Plasma metabolites in people with trisomy 21 compared with euploid individuals

Trisomy 21, the cause of Down syndrome, triplicates chromosome 21. That chromosome carries four interferon receptor subunits, and people with the condition show chronic interferon signalling. Plasma from individuals with and without trisomy 21, ranging from infants to older adults of both sexes, was profiled by untargeted positive-ion liquid chromatography–mass spectrometry. The study focused on the kynurenine pathway, in which interferon-inducible IDO1 breaks down tryptophan.

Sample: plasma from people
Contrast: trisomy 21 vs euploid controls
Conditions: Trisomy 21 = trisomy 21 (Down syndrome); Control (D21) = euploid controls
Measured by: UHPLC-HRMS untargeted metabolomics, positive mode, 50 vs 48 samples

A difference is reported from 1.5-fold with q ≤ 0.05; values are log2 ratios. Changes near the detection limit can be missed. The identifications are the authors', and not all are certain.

Of 69 compounds compared, 3 were higher and 1 lower in “Trisomy 21” than in “Control (D21)”.

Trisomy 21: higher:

| molecule | log2 fold change | replicates agreeing |
| --- | --- | --- |
| Quinolinic acid | +1.0 | 44/50 |
| N-Acetylornithine | +0.7 | 44/50 |
| CAR 5:1 | +0.7 | 44/50 |

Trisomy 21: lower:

| molecule | log2 fold change | replicates agreeing |
| --- | --- | --- |
| CAR 4:0;OH | -1.3 | 38/50 |

Quinolinic acid, a neurotoxic end product of the kynurenine branch of tryptophan breakdown, is the most increased metabolite. The acylcarnitines C5:1 and hydroxybutyrylcarnitine move in opposite directions.